Oryza sativa LOC_Os03g12020 (50S ribosomal protein L15, chloroplast, putative, expressed)

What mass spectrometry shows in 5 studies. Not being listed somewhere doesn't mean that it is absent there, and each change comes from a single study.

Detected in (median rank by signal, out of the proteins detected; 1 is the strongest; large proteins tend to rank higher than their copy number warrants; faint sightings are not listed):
  leaf | rank 410 of 2200 (4 studies, 200 to 530)
  leaf (Oryza sativa with Magnaporthe oryzae) | rank 780 of 2300 (1 study)
  shoot (Oryza sativa with Rhizoctonia solani) | rank 1200 of 4300 (1 study)
  shoot | rank 1300 of 4300 (1 study)